Title: FHF complex subunit HOOK-interacting protein 1A (FHIP1A), Homo sapiens [Q05DH4]

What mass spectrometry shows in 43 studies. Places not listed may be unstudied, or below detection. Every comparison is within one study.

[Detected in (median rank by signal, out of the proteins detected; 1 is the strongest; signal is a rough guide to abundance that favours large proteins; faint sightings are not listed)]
* organotypic epidermis; #1600 of 6700 (1 study)
* skin; #2400 of 3400 (1 study)
* intestinal epithelial cell monolayers; #3100 of 5500 (1 study)
* GP2d cells; #3600 of 6200 (1 study)
* BT-474 cells; #4500 of 8000 (2 studies, 2500 to 6500)
* iPSC-derived retinal pigment epithelium; #4400 of 7600 (1 study)
* skin organoid epidermis; #4300 of 7100 (1 study)
* BT-20 cells; #4600 of 8100 (1 study)
* induced pluripotent stem cells; #5000 of 8800 (4 studies, 4500 to 5700)
* Calu-3 cells (Homo sapiens with Severe acute respiratory syndrome coronavirus 2); #4700 of 7500 (2 studies, 4500 to 4800)
* colon organoids; #4500 of 6800 (1 study)
* LNCaP cells; #5100 of 8800 (1 study)
* H441 cells; #4800 of 7700 (2 studies, 4700 to 5000)
* articular chondrocytes; #4700 of 7200 (1 study)
* NCI-H660 cells; #5500 of 9500 (1 study)
* glioblastoma cells; #4800 of 7200 (1 study)
* PC-3 cells; #5400 of 9000 (1 study)
* exocrine pancreas; #4700 of 6700 (1 study)
* U2OS cells; #5500 of 8700 (1 study)
* embryonic stem cells; #5700 of 8900 (1 study)
* head and neck squamous cell carcinoma tumor; #5900 of 9200 (1 study)
* MDA-MB-468 cells; #6400 of 11000 (1 study)
* HEK293 cells; #5800 of 8700 (1 study)
* embryoid bodies; #6300 of 9500 (1 study)
* kidney tubular epithelial cells; #6200 of 9200 (1 study)
* ovarian tumor; #6100 of 8900 (1 study)
* colorectal tumor; #6800 of 10000 (1 study)
* iPSC-derived cardiomyocytes; #7400 of 11000 (1 study)

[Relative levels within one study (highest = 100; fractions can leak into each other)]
* HCC1937 cells 100, SK-BR-3 cells 90, HCC1187 cells 76, HCC70 cells 73, down to LCC2 cells 40
* BT-20 cells 100, SUM149PT cells 87, HCC1419 cells 63, HCC38 cells 59, down to MDA-MB-157 cells 36

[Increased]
* patient-derived GNS166 glioma stem cells cultured as adherent neural stem cell cultures | 5 µM FRB44 vs untreated | 1.6× (n=4)
* patient-derived GNS166 glioma stem cells cultured as adherent neural stem cell cultures | 5 µM FRB56 vs untreated | 1.8× (n=4)
* human induced pluripotent stem cells 201B7 vs human dermal fibroblasts HDF1388 in culture | iPSC 201B7 vs parental dermal fibroblasts | quantified only in iPSC (n=3)
* human KOLF2.1J iPSCs differentiated into neurons in culture | day 14 of neuronal differentiation vs undifferentiated iPSCs | 2.2× (n=5)
* human jejunal enteroids derived from adult stem cells | apical-out suspension culture vs Matrigel culture, both in differentiation medium for 6 days | 2.1× (n=4)

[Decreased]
* human 22Rv1 prostate cancer cells vs human RWPE-1 benign prostate epithelial cells | 22Rv1 prostate cancer cells vs benign RWPE-1 cells, both in MEM | 2× (n=3)
* cultured human cancer cells | IMT1 (96 h) vs untreated | 1.6× (n=5)
* embryoid bodies differentiated from human hi12 iPSCs vs human hi12 induced pluripotent stem cells | embryoid bodies vs iPSCs | 3.7× (n=3)
* embryoid bodies differentiated from human H9 embryonic stem cells vs human H9 embryonic stem cells | embryoid body differentiation vs undifferentiated stem cells | 1.9× (n=3)
* human HCC827 lung adenocarcinoma cells | gefitinib-resistant HCC827/GR vs parental HCC827 | 3.1× (n=3)
* H9 human embryonic stem cells differentiating into induced neurons by NGN2 induction | day 1 vs day 0 of neuronal differentiation | 1.7× (n=2)
* H9 human embryonic stem cells differentiating into induced neurons by NGN2 induction | day 2 vs day 0 of neuronal differentiation | 3× (n=2)
* H9 human embryonic stem cells differentiating into induced neurons by NGN2 induction | day 4 vs day 0 of neuronal differentiation | 6.1× (n=2)
* H9 human embryonic stem cells differentiating into induced neurons by NGN2 induction | day 6 vs day 0 of neuronal differentiation | 11× (n=2); this study has 3 more such comparisons
* human induced pluripotent stem cells differentiated into keratinocytes in culture | passage 0 vs day 17 of differentiation | 2.2× (n=5)
* human Ff-I01 iPSCs differentiated into hepatocyte-like cells in 2D culture | day 4 of differentiation vs day 0 iPSCs | 1.5× (n=2)
* human Ff-I01 iPSCs differentiated into hepatocyte-like cells in 2D culture | day 7 of differentiation vs day 0 iPSCs | 1.8× (n=3)
* human Ff-I01 iPSCs differentiated into hepatocyte-like cells in 2D culture | day 9 of differentiation vs day 0 iPSCs | 1.6× (n=3)
* human LNCaP prostate cancer cells vs human RWPE-1 benign prostate epithelial cells | LNCaP prostate cancer cells vs benign RWPE-1 cells, both in MEM | 1.8× (n=3)
* early-stage non-small cell lung cancer tumours | large cell neuroendocrine carcinoma vs adenocarcinoma | 1.4× (n=10)
* human PC3 prostate cancer cells vs human RWPE-1 benign prostate epithelial cells | PC3 prostate cancer cells vs benign RWPE-1 cells, both in MEM | 1.7× (n=3)
* human induced pluripotent stem cell-derived retinal pigment epithelium monolayers | 12 h after enzymatic dissociation vs undissociated monolayer | 1.3× (n=3)
* vastus lateralis skeletal muscle of adult women | long-term endurance training vs untrained, in women | 1.4× (n=8)